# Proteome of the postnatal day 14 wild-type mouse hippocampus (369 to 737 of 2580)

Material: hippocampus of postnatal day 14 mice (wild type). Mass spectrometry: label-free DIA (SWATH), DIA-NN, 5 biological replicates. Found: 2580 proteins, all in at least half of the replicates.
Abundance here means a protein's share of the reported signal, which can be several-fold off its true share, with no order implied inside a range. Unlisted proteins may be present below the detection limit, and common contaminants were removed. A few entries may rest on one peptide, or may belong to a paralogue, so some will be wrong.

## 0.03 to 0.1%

| Gene | Accession | Description |
| --- | --- | --- |
| Aak1 | Q3UHJ0 | AP2-associated protein kinase 1 |
| Abat | P61922 | 4-aminobutyrate aminotransferase, mitochondrial |
| Acat2 | Q8CAY6 | Acetyl-CoA acetyltransferase, cytosolic |
| Acly | Q91V92 | ATP-citrate synthase |
| Acp1 | Q9D358 | Low molecular weight phosphotyrosine protein phosphatase |
| Actr1b | Q8R5C5 | Beta-centractin |
| Add2 | Q9QYB8 | Beta-adducin |
| Ahsa1 | Q8BK64 | Activator of 90 kDa heat shock protein ATPase homolog 1 |
| Ak5 | Q920P5 | Adenylate kinase isoenzyme 5 |
| Akr1b1 | P45376 | Aldo-keto reductase family 1 member B1 |
| Alcam | Q61490 | CD166 antigen |
| Aldh1l1 | Q8R0Y6 | Cytosolic 10-formyltetrahydrofolate dehydrogenase |
| Aldh2 | P47738 | Aldehyde dehydrogenase, mitochondrial |
| Aldh5a1 | Q8BWF0 | Succinate-semialdehyde dehydrogenase, mitochondrial |
| Ank2 | Q8C8R3 | Ankyrin-2 |
| Anks1b | Q8BIZ1 | Ankyrin repeat and sterile alpha motif domain-containing protein 1B |
| Anp32a | O35381 | Acidic leucine-rich nuclear phosphoprotein 32 family member A |
| Anxa6 | P14824 | Annexin A6 |
| Ap1b1 | O35643 | AP-1 complex subunit beta-1 |
| Ap2m1 | P84091 | AP-2 complex subunit mu |
| Ap2s1 | P62743 | AP-2 complex subunit sigma |
| Apoe | P08226 | Apolipoprotein E |
| Apoo | Q9DCZ4 | MICOS complex subunit Mic26 |
| Arf4 | P61750 | ADP-ribosylation factor 4 |
| Arl3 | Q9WUL7 | ADP-ribosylation factor-like protein 3 |
| Arpc1a | Q9R0Q6 | Actin-related protein 2/3 complex subunit 1A |
| Arpc3 | Q9JM76 | Actin-related protein 2/3 complex subunit 3 |
| Arpc5l | Q9D898 | Actin-related protein 2/3 complex subunit 5-like protein |
| Atl1 | Q8BH66 | Atlastin-1 |
| Atox1 | O08997 | Copper transport protein ATOX1 |
| Atp1b3 | P97370 | Sodium/potassium-transporting ATPase subunit beta-3 |
| Atp2b2 | Q9R0K7 | Plasma membrane calcium-transporting ATPase 2 |
| Atp5f1d | Q9D3D9 | ATP synthase F(1) complex subunit delta, mitochondrial |
| Atp5mj | P56379 | ATP synthase F(0) complex subunit j, mitochondrial |
| Atp5mk | Q78IK2 | ATP synthase F(0) complex subunit k, mitochondrial |
| Atp6v1d | P57746 | V-type proton ATPase subunit D |
| Atp6v1h | Q8BVE3 | V-type proton ATPase subunit H |
| Baiap2 | Q8BKX1 | BAR/IMD domain-containing adapter protein 2 |
| Banf1 | O54962 | Barrier-to-autointegration factor |
| Bcan | Q61361 | Brevican core protein |
| Bin1 | O08539 | Myc box-dependent-interacting protein 1 |
| Blmh | Q8R016 | Bleomycin hydrolase |
| Brk1 | Q91VR8 | Protein BRICK1 |
| C1qbp | O35658 | Complement component 1 Q subcomponent-binding protein, mitochondrial |
| Cadm2 | Q8BLQ9 | Cell adhesion molecule 2 |
| Cadps | Q80TJ1 | Calcium-dependent secretion activator 1 |
| Camk2g | Q923T9 | Calcium/calmodulin-dependent protein kinase type II subunit gamma |
| Cap1 | P40124 | Adenylyl cyclase-associated protein 1 |
| Capzb | P47757 | F-actin-capping protein subunit beta |
| Cbr1 | P48758 | Carbonyl reductase [NADPH] 1 |
| Cct2 | P80314 | T-complex protein 1 subunit beta |
| Cct7 | P80313 | T-complex protein 1 subunit eta |
| Cd200 | O54901 | OX-2 membrane glycoprotein |
| Cd81 | P35762 | CD81 antigen |
| Cdk5 | P49615 | Cyclin-dependent kinase 5 |
| Cfl2 | P45591 | Cofilin-2 |
| Chl1 | P70232 | Neural cell adhesion molecule L1-like protein |
| Cisd1 | Q91WS0 | CDGSH iron-sulfur domain-containing protein 1 |
| Clta | O08585 | Clathrin light chain A |
| Cltb | Q6IRU5 | Clathrin light chain B |
| Cndp2 | Q9D1A2 | Cytosolic non-specific dipeptidase |
| Coro1a | O89053 | Coronin-1A |
| Coro1c | Q9WUM4 | Coronin-1C |
| Cotl1 | Q9CQI6 | Coactosin-like protein |
| Cox6a1 | P43024 | Cytochrome c oxidase subunit 6A1, mitochondrial |
| Cpe | Q00493 | Carboxypeptidase E |
| Crip2 | Q9DCT8 | Cysteine-rich protein 2 |
| Csk | P41241 | Tyrosine-protein kinase CSK |
| Csnk2a1 | Q60737 | Casein kinase II subunit alpha |
| Cst3 | P21460 | Cystatin-C |
| Ctnna2 | Q61301 | Catenin alpha-2 |
| Ctnnb1 | Q02248 | Catenin beta-1 |
| Cxadr | P97792 | Coxsackievirus and adenovirus receptor homolog |
| Cyb5b | Q9CQX2 | Cytochrome b5 type B |
| Cyb5r3 | Q9DCN2 | NADH-cytochrome b5 reductase 3 |
| Cyc1 | Q9D0M3 | Cytochrome c1, heme protein, mitochondrial |
| Dars1 | Q922B2 | Aspartate--tRNA ligase, cytoplasmic |
| Dbn1 | Q9QXS6 | Drebrin |
| Dctn2 | Q99KJ8 | Dynactin subunit 2 |
| Ddost | O54734 | Dolichyl-diphosphooligosaccharide--protein glycosyltransferase 48 kDa subunit |
| Ddt | O35215 | D-dopachrome decarboxylase |
| Ddx3x | Q62167 | ATP-dependent RNA helicase DDX3X |
| Ddx5 | Q61656 | Probable ATP-dependent RNA helicase DDX5 |
| Dhx9 | O70133 | ATP-dependent RNA helicase A |
| Diras2 | Q5PR73 | GTP-binding protein Di-Ras2 |
| Dld | O08749 | Dihydrolipoyl dehydrogenase, mitochondrial |
| Dlg4 | Q62108 | Disks large homolog 4 |
| Dlst | Q9D2G2 | Dihydrolipoyllysine-residue succinyltransferase component of 2-oxoglutarate dehydrogenase complex, mitochondrial |
| Dmxl2 | Q8BPN8 | DmX-like protein 2 |
| Dnaja1 | P63037 | DnaJ homolog subfamily A member 1 |
| Dnajc5 | P60904 | DnaJ homolog subfamily C member 5 |
| Dnajc6 | Q80TZ3 | Auxilin |
| Dpysl4 | O35098 | Dihydropyrimidinase-related protein 4 |
| Dynll1 | P63168 | Dynein light chain 1, cytoplasmic |
| Dynlrb1 | P62627 | Dynein light chain roadblock-type 1 |
| Echs1 | Q8BH95 | Enoyl-CoA hydratase, mitochondrial |
| Eif4a1 | P60843 | Eukaryotic initiation factor 4A-I |
| Eif4a2 | P10630 | Eukaryotic initiation factor 4A-II |
| Eif4h | Q9WUK2 | Eukaryotic translation initiation factor 4H |
| Elob | P62869 | Elongin-B |
| Eprs1 | Q8CGC7 | Bifunctional glutamate/proline--tRNA ligase |
| Erh | P84089 | Enhancer of rudimentary homolog |
| Erp29 | P57759 | Endoplasmic reticulum resident protein 29 |
| Esd | Q9R0P3 | S-formylglutathione hydrolase |
| Etfa | Q99LC5 | Electron transfer flavoprotein subunit alpha, mitochondrial |
| Fasn | P19096 | Fatty acid synthase |
| Fkbp1a | P26883 | Peptidyl-prolyl cis-trans isomerase FKBP1A |
| Fus | P56959 | RNA-binding protein FUS |
| Fxyd6 | Q9D164 | FXYD domain-containing ion transport regulator 6 |
| Gars1 | Q9CZD3 | Glycine--tRNA ligase |
| Gatd3 | Q9D172 | Glutamine amidotransferase-like class 1 domain-containing protein 3, mitochondrial |
| Gdap1 | O88741 | Ganglioside-induced differentiation-associated protein 1 |
| Glrx | Q9QUH0 | Glutaredoxin-1 |
| Gls | D3Z7P3 | Glutaminase kidney isoform, mitochondrial |
| Gmfb | Q9CQI3 | Glia maturation factor beta |
| Gna11 | P21278 | Guanine nucleotide-binding protein subunit alpha-11 |
| Gnai2 | P08752 | Guanine nucleotide-binding protein G(i) subunit alpha-2 |
| Gnaz | O70443 | Guanine nucleotide-binding protein G(z) subunit alpha |
| Gpd1l | Q3ULJ0 | Glycerol-3-phosphate dehydrogenase 1-like protein |
| Gphn | Q8BUV3 | Gephyrin |
| Gprin1 | Q3UNH4 | G protein-regulated inducer of neurite outgrowth 1 |
| Grin1 | P35438 | Glutamate receptor ionotropic, NMDA 1 |
| Gsk3b | Q9WV60 | Glycogen synthase kinase-3 beta |
| Gstm5 | P48774 | Glutathione S-transferase Mu 5 |
| H1-2 | P15864 | Histone H1.2 |
| H1-5 | P43276 | Histone H1.5 |
| H2ax/H2ac21 | P27661 | Histone H2AX |
| H2az1/H2az2 | P0C0S6 | Histone H2A.Z |
| Hacd3 | Q8K2C9 | Very-long-chain (3R)-3-hydroxyacyl-CoA dehydratase 3 |
| Hbb-bs | A8DUK4 | GLOBIN domain-containing protein |
| Hdhd2 | Q3UGR5 | Haloacid dehalogenase-like hydrolase domain-containing protein 2 |
| Hint1 | P70349 | Adenosine 5'-monophosphoramidase HINT1 |
| Hmgb1 | P63158 | High mobility group protein B1 |
| Hnrnpa0 | Q9CX86 | Heterogeneous nuclear ribonucleoprotein A0 |
| Hnrnpa3 | Q8BG05 | Heterogeneous nuclear ribonucleoprotein A3 |
| Hnrnpdl | Q9Z130 | Heterogeneous nuclear ribonucleoprotein D-like |
| Hnrnph1 | O35737 | Heterogeneous nuclear ribonucleoprotein H |
| Hnrnpl | Q8R081 | Heterogeneous nuclear ribonucleoprotein L |
| Hnrnpm | Q9D0E1 | Heterogeneous nuclear ribonucleoprotein M |
| Hnrnpul2 | Q00PI9 | Heterogeneous nuclear ribonucleoprotein U-like protein 2 |
| Hpcal4 | Q8BGZ1 | Hippocalcin-like protein 4 |
| Hprt1 | P00493 | Hypoxanthine-guanine phosphoribosyltransferase |
| Hsbp1 | Q9CQZ1 | Heat shock factor-binding protein 1 |
| Hsph1 | Q61699 | Heat shock protein 105 kDa |
| Icam5 | Q60625 | Intercellular adhesion molecule 5 |
| Idh1 | O88844 | Isocitrate dehydrogenase [NADP] cytoplasmic |
| Idh3g | P70404 | Isocitrate dehydrogenase [NAD] subunit gamma 1, mitochondrial |
| Ilf2 | Q9CXY6 | Interleukin enhancer-binding factor 2 |
| Immt | Q8CAQ8 | MICOS complex subunit Mic60 |
| Impa1 | O55023 | Inositol monophosphatase 1 |
| Kctd12 | Q6WVG3 | BTB/POZ domain-containing protein KCTD12 |
| Kpnb1 | P70168 | Importin subunit beta-1 |
| L1cam | P11627 | Neural cell adhesion molecule L1 |
| Letm1 | Q9Z2I0 | Mitochondrial proton/calcium exchanger protein |
| Lrrc59 | Q922Q8 | Leucine-rich repeat-containing protein 59 |
| Lxn | P70202 | Latexin |
| Mal2 | Q8BI08 | Protein MAL2 |
| Map1lc3a | Q91VR7 | Microtubule-associated protein 1 light chain 3 alpha |
| Map1lc3b | Q9CQV6 | Microtubule-associated protein 1 light chain 3 beta |
| Map2k1 | P31938 | Dual specificity mitogen-activated protein kinase kinase 1 |
| Map6 | Q7TSJ2 | Microtubule-associated protein 6 |
| Mapk1 | P63085 | Mitogen-activated protein kinase 1 |
| Mapk3 | Q63844 | Mitogen-activated protein kinase 3 |
| Mapre1 | Q61166 | Microtubule-associated protein RP/EB family member 1 |
| Mgst3 | Q9CPU4 | Glutathione S-transferase 3, mitochondrial |
| Mpc2 | Q9D023 | Mitochondrial pyruvate carrier 2 |
| Mtch2 | Q791V5 | Mitochondrial carrier homolog 2 |
| Myh10 | Q61879 | Myosin-10 |
| Myl6 | Q60605 | Myosin light polypeptide 6 |
| Myo5a | Q99104 | Unconventional myosin-Va |
| Naca | P70670 | Nascent polypeptide-associated complex subunit alpha, muscle-specific form |
| Nap1l1 | P28656 | Nucleosome assembly protein 1-like 1 |
| Napa | Q9DB05 | Alpha-soluble NSF attachment protein |
| Napb | P28663 | Beta-soluble NSF attachment protein |
| Nars1 | Q8BP47 | Asparagine--tRNA ligase, cytoplasmic |
| Ncan | P55066 | Neurocan core protein |
| Nckap1 | P28660 | Nck-associated protein 1 |
| Ncl | P09405 | Nucleolin |
| Ndrg3 | Q9QYF9 | Protein NDRG3 |
| Ndufa10 | Q99LC3 | NADH dehydrogenase [ubiquinone] 1 alpha subcomplex subunit 10, mitochondrial |
| Ndufa12 | Q7TMF3 | NADH dehydrogenase [ubiquinone] 1 alpha subcomplex subunit 12 |
| Ndufa8 | Q9DCJ5 | NADH dehydrogenase [ubiquinone] 1 alpha subcomplex subunit 8 |
| Ndufb10 | Q9DCS9 | NADH dehydrogenase [ubiquinone] 1 beta subcomplex subunit 10 |
| Ndufb4 | Q9CQC7 | NADH dehydrogenase [ubiquinone] 1 beta subcomplex subunit 4 |
| Ndufc2 | Q9CQ54 | NADH dehydrogenase [ubiquinone] 1 subunit C2 |
| Ndufs2 | Q91WD5 | NADH dehydrogenase [ubiquinone] iron-sulfur protein 2, mitochondrial |
| Ndufs4 | Q9CXZ1 | NADH dehydrogenase [ubiquinone] iron-sulfur protein 4, mitochondrial |
| Ndufs5 | Q99LY9 | NADH dehydrogenase [ubiquinone] iron-sulfur protein 5 |
| Ndufs7 | Q9DC70 | NADH dehydrogenase [ubiquinone] iron-sulfur protein 7, mitochondrial |
| Ndufv1 | Q91YT0 | NADH dehydrogenase [ubiquinone] flavoprotein 1, mitochondrial |
| Ndufv2 | Q9D6J6 | NADH dehydrogenase [ubiquinone] flavoprotein 2, mitochondrial |
| Necap1 | Q9CR95 | Adaptin ear-binding coat-associated protein 1 |
| Nedd8 | P29595 | Ubiquitin-like protein NEDD8 |
| Negr1 | Q80Z24 | Neuronal growth regulator 1 |
| Nipsnap3b | Q9CQE1 | Protein NipSnap homolog 3B |
| Npepps | Q11011 | Puromycin-sensitive aminopeptidase |
| Nptxr | Q99J85 | Neuronal pentraxin receptor |
| Nras | P08556 | GTPase NRas |
| Nudt3 | Q9JI46 | Diphosphoinositol polyphosphate phosphohydrolase 1 |
| Ogdh | Q60597 | 2-oxoglutarate dehydrogenase complex component E1 |
| Ola1 | Q9CZ30 | Obg-like ATPase 1 |
| Omg | Q63912 | Oligodendrocyte-myelin glycoprotein |
| P4hb | P09103 | Protein disulfide-isomerase |
| Pa2g4 | P50580 | Proliferation-associated protein 2G4 |
| Pacsin1 | Q61644 | Protein kinase C and casein kinase substrate in neurons protein 1 |
| Pafah1b1 | P63005 | Platelet-activating factor acetylhydrolase IB subunit beta |
| Pafah1b3 | Q61205 | Platelet-activating factor acetylhydrolase IB subunit alpha1 |
| Paics | Q9DCL9 | Bifunctional phosphoribosylaminoimidazole carboxylase/phosphoribosylaminoimidazole succinocarboxamide synthetase |
| Palm | Q9Z0P4 | Paralemmin-1 |
| Park7 | Q99LX0 | Parkinson disease protein 7 homolog |
| Pc | Q05920 | Pyruvate carboxylase, mitochondrial |
| Pde1a | Q61481 | Dual specificity calcium/calmodulin-dependent 3',5'-cyclic nucleotide phosphodiesterase 1A |
| Pdxp | P60487 | Chronophin |
| Pea15 | Q62048 | Astrocytic phosphoprotein PEA-15 |
| Pfkp | Q9WUA3 | ATP-dependent 6-phosphofructokinase, platelet type |
| Pgls | Q9CQ60 | 6-phosphogluconolactonase |
| Pgm2l1 | Q8CAA7 | Glucose 1,6-bisphosphate synthase |
| Pgrmc1 | O55022 | Membrane-associated progesterone receptor component 1 |
| Phb1 | P67778 | Prohibitin 1 |
| Phf24 | Q80TL4 | PHD finger protein 24 |
| Phgdh | Q61753 | D-3-phosphoglycerate dehydrogenase |
| Phpt1 | Q9DAK9 | 14 kDa phosphohistidine phosphatase |
| Pitpna | P53810 | Phosphatidylinositol transfer protein alpha isoform |
| Plec | Q9QXS1 | Plectin |
| Plpp3 | Q99JY8 | Phospholipid phosphatase 3 |
| Ppa1 | Q9D819 | Inorganic pyrophosphatase |
| Ppid | Q9CR16 | Peptidyl-prolyl cis-trans isomerase D |
| Ppm1e | Q80TL0 | Protein phosphatase 1E |
| Ppp1cc | P63087 | Serine/threonine-protein phosphatase PP1-gamma catalytic subunit |
| Ppp1r1a | Q9ERT9 | Protein phosphatase 1 regulatory subunit 1A |
| Ppp1r9b | Q6R891 | Neurabin-2 |
| Prkar2b | P31324 | cAMP-dependent protein kinase type II-beta regulatory subunit |
| Prps2/Prps1 | Q9CS42 | Ribose-phosphate pyrophosphokinase 2 |
| Prrt1 | O35449 | Proline-rich transmembrane protein 1 |
| Psat1 | Q99K85 | Phosphoserine aminotransferase |
| Psd3 | Q2PFD7 | PH and SEC7 domain-containing protein 3 |
| Psma1 | Q9R1P4 | Proteasome subunit alpha type-1 |
| Psma2 | P49722 | Proteasome subunit alpha type-2 |
| Psma3 | O70435 | Proteasome subunit alpha type-3 |
| Psma4 | Q9R1P0 | Proteasome subunit alpha type-4 |
| Psma5 | Q9Z2U1 | Proteasome subunit alpha type-5 |
| Psma7 | Q9Z2U0 | Proteasome subunit alpha type-7 |
| Psmb1 | O09061 | Proteasome subunit beta type-1 |
| Psmb3 | Q9R1P1 | Proteasome subunit beta type-3 |
| Psmb5 | O55234 | Proteasome subunit beta type-5 |
| Psmb6 | Q60692 | Proteasome subunit beta type-6 |
| Psmc2 | P46471 | 26S proteasome regulatory subunit 7 |
| Psmc3 | O88685 | 26S proteasome regulatory subunit 6A |
| Psmc6 | P62334 | 26S proteasome regulatory subunit 10B |
| Psmd11 | Q8BG32 | 26S proteasome non-ATPase regulatory subunit 11 |
| Ptges3 | Q9R0Q7 | Prostaglandin E synthase 3 |
| Pura | P42669 | Transcriptional activator protein Pur-alpha |
| Purb | O35295 | Transcriptional regulator protein Pur-beta |
| Qdpr | Q8BVI4 | Dihydropteridine reductase |
| Rab11b | P46638 | Ras-related protein Rab-11B |
| Rab14 | Q91V41 | Ras-related protein Rab-14 |
| Rab3c | P62823 | Ras-related protein Rab-3C |
| Rad23b | P54728 | UV excision repair protein RAD23 homolog B |
| Rala | P63321 | Ras-related protein Ral-A |
| Ranbp1 | P34022 | Ran-specific GTPase-activating protein |
| Rbmxl1/Rbmx | Q91VM5 | RNA binding motif protein, X-linked-like-1 |
| Rhoa | Q9QUI0 | Transforming protein RhoA |
| Rims4 | P60191 | Regulating synaptic membrane exocytosis protein 4 |
| Rpl10a | P53026 | Large ribosomal subunit protein uL1 |
| Rpl11 | Q9CXW4 | Large ribosomal subunit protein uL5 |
| Rpl12 | P35979 | Large ribosomal subunit protein uL11 |
| Rpl13 | P47963 | Large ribosomal subunit protein eL13 |
| Rpl13a | P19253 | Large ribosomal subunit protein uL13 |
| Rpl15 | Q9CZM2 | Large ribosomal subunit protein eL15 |
| Rpl17 | Q9CPR4 | Large ribosomal subunit protein uL22 |
| Rpl18a | P62717 | Large ribosomal subunit protein eL20 |
| Rpl19 | P84099 | Large ribosomal subunit protein eL19 |
| Rpl22 | P67984 | Large ribosomal subunit protein eL22 |
| Rpl23 | P62830 | Large ribosomal subunit protein uL14 |
| Rpl24 | Q8BP67 | Large ribosomal subunit protein eL24 |
| Rpl26 | P61255 | Large ribosomal subunit protein uL24 |
| Rpl27 | P61358 | Large ribosomal subunit protein eL27 |
| Rpl36 | P47964 | Large ribosomal subunit protein eL36 |
| Rpl39 | P62892 | Large ribosomal subunit protein eL39 |
| Rps11 | P62281 | Small ribosomal subunit protein uS17 |
| Rps12 | P63323 | Small ribosomal subunit protein eS12 |
| Rps15a | P62245 | Small ribosomal subunit protein uS8 |
| Rps17 | P63276 | Small ribosomal subunit protein eS17 |
| Rps2 | P25444 | Small ribosomal subunit protein uS5 |
| Rps21 | Q9CQR2 | Small ribosomal subunit protein eS21 |
| Rps23 | P62267 | Small ribosomal subunit protein uS12 |
| Rps24 | P62849 | Small ribosomal subunit protein eS24 |
| Rps26 | P62855 | Small ribosomal subunit protein eS26 |
| Rps3a | P97351 | Small ribosomal subunit protein eS1 |
| Rps4x | P62702 | Small ribosomal subunit protein eS4 |
| Rps5 | P97461 | Small ribosomal subunit protein uS7 |
| Rufy3 | Q9D394 | Protein RUFY3 |
| Samm50 | Q8BGH2 | Sorting and assembly machinery component 50 homolog |
| Sars1 | P26638 | Serine--tRNA ligase, cytoplasmic |
| Scamp5 | Q9JKD3 | Secretory carrier-associated membrane protein 5 |
| Scrn1 | Q9CZC8 | Secernin-1 |
| Sdha | Q8K2B3 | Succinate dehydrogenase [ubiquinone] flavoprotein subunit, mitochondrial |
| Sdhc | Q9CZB0 | Succinate dehydrogenase cytochrome b560 subunit, mitochondrial |
| Septin5 | Q9Z2Q6 | Septin-5 |
| Serbp1 | Q9CY58 | SERPINE1 mRNA-binding protein 1 |
| Set | Q9EQU5 | Protein SET |
| Sfxn1 | Q99JR1 | Sideroflexin-1 |
| Sfxn5 | Q925N0 | Sideroflexin-5 |
| Sh3gl2 | Q62420 | Endophilin-A1 |
| Sirt2 | Q8VDQ8 | NAD-dependent protein deacetylase sirtuin-2 |
| Skp1 | Q9WTX5 | S-phase kinase-associated protein 1 |
| Slc12a5 | Q91V14 | Solute carrier family 12 member 5 |
| Slc3a2 | P10852 | Amino acid transporter heavy chain SLC3A2 |
| Slc6a1 | P31648 | Sodium- and chloride-dependent GABA transporter 1 |
| Slc6a11 | P31650 | Sodium- and chloride-dependent GABA transporter 3 |
| Slc8a2 | Q8K596 | Sodium/calcium exchanger 2 |
| Snrpb/Snrpn | P27048 | Small nuclear ribonucleoprotein-associated protein B |
| Snrpd3 | P62320 | Small nuclear ribonucleoprotein Sm D3 |
| Snrpe | P62305 | Small nuclear ribonucleoprotein E |
| Sod2 | P09671 | Superoxide dismutase [Mn], mitochondrial |
| Sos1 | Q62245 | Son of sevenless homolog 1 |
| Sptb/Sptbn1 | P15508 | Spectrin beta chain, erythrocytic |
| Srm | Q64674 | Spermidine synthase |
| Srsf1 | Q6PDM2 | Serine/arginine-rich splicing factor 1 |
| Srsf5 | O35326 | Serine/arginine-rich splicing factor 5 |
| Stip1 | Q60864 | Stress-induced-phosphoprotein 1 |
| Stx12 | Q9ER00 | Syntaxin-12 |
| Stx1a | O35526 | Syntaxin-1A |
| Sucla2 | Q9Z2I9 | Succinate--CoA ligase [ADP-forming] subunit beta, mitochondrial |
| Suclg1 | Q9WUM5 | Succinate--CoA ligase [ADP/GDP-forming] subunit alpha, mitochondrial |
| Syncrip | Q7TMK9 | Heterogeneous nuclear ribonucleoprotein Q |
| Syngap1 | F6SEU4 | Ras/Rap GTPase-activating protein SynGAP |
| Taldo1 | Q93092 | Transaldolase |
| Tardbp | Q921F2 | TAR DNA-binding protein 43 |
| Tcp1 | P11983 | T-complex protein 1 subunit alpha |
| Tecr | Q9CY27 | Very-long-chain enoyl-CoA reductase |
| Timm13 | P62075 | Mitochondrial import inner membrane translocase subunit Tim13 |
| Tmod2 | Q9JKK7 | Tropomodulin-2 |
| Tnc | Q80YX1 | Tenascin |
| Tnr | Q8BYI9 | Tenascin-R |
| Tollip | Q9QZ06 | Toll-interacting protein |
| Tomm70 | Q9CZW5 | Mitochondrial import receptor subunit TOM70 |
| Tppp | Q7TQD2 | Tubulin polymerization-promoting protein |
| Tpt1 | P63028 | Translationally-controlled tumor protein |
| Txndc17 | Q9CQM5 | Thioredoxin domain-containing protein 17 |
| Ube2d3/Ube2d2 | P61079 | Ubiquitin-conjugating enzyme E2 D3 |
| Ube2m | P61082 | NEDD8-conjugating enzyme Ubc12 |
| Ufm1 | P61961 | Ubiquitin-fold modifier 1 |
| Uqcr11 | Q9CPX8 | Cytochrome b-c1 complex subunit 10 |
| Uqcrh | P99028 | Cytochrome b-c1 complex subunit 6, mitochondrial |
| Usp14 | Q9JMA1 | Ubiquitin carboxyl-terminal hydrolase 14 |
| Vapa | Q9WV55 | Vesicle-associated membrane protein-associated protein A |
| Vat1 | Q62465 | Synaptic vesicle membrane protein VAT-1 homolog |
| Vta1 | Q9CR26 | Vacuolar protein sorting-associated protein VTA1 homolog |
| Wasf1 | Q8R5H6 | Actin-binding protein WASF1 |
| Ykt6 | Q9CQW1 | Synaptobrevin homolog YKT6 |

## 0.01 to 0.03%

| Gene name | Accession | Protein name |
| --- | --- | --- |
| Asrgl1 | Q8C0M9 | Isoaspartyl peptidase/L-asparaginase |
| Atp6ap2 | Q9CYN9 | Renin receptor |
| Ctsb | P10605 | Cathepsin B |
| Cuta | Q9CQ89 | Protein CutA |
| Dlg2 | Q91XM9 | Disks large homolog 2 |
| Dmtn | Q9WV69 | Dematin |
| Eef1d | P57776 | Elongation factor 1-delta |
| H2bc21/H2bc26/H2bu2 | Q64524 | Histone H2B type 2-E |
| Hadhb | Q99JY0 | Trifunctional enzyme subunit beta, mitochondrial |
| Hnrnpc | Q9Z204 | Heterogeneous nuclear ribonucleoproteins C1/C2 |
| Ndufa2 | Q9CQ75 | NADH dehydrogenase [ubiquinone] 1 alpha subcomplex subunit 2 |
| Pfkl | P12382 | ATP-dependent 6-phosphofructokinase, liver type |
| Prep | Q9QUR6 | Prolyl endopeptidase |
| Prkacb | P68181 | cAMP-dependent protein kinase catalytic subunit beta |
| Prxl2a | Q9CYH2 | Peroxiredoxin-like 2A |
| Rab5c | P35278 | Ras-related protein Rab-5C |
| Rps20 | P60867 | Small ribosomal subunit protein uS10 |
| Txnl1 | Q8CDN6 | Thioredoxin-like protein 1 |